Title: ALG9, Mannosyltransferase in Gallus gallus

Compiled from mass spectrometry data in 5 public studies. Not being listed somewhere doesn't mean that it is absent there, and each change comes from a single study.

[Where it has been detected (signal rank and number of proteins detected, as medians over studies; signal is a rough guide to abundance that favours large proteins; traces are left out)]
liver: no. 3000 of 5300 (1 study)
chondrogenic micromass culture: no. 3300 of 5900 (1 study)
bursa of Fabricius (Gallus gallus with Reticuloendotheliosis virus): no. 3300 of 5600 (1 study)
brain: no. 4300 of 6300 (1 study)

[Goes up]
day 15 vs day 1 of chondrogenic culture — chondrogenic micromass cultures from chicken embryonic limb bud chondroprogenitor cells — 1.6× (n=3)
day 6 vs day 1 of chondrogenic culture — chondrogenic micromass cultures from chicken embryonic limb bud chondroprogenitor cells — 2.3× (n=3)

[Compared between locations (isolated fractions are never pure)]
migrasomes (collagen) vs cell body — Gallus gallus embryo cells — 3.3× higher (n=3)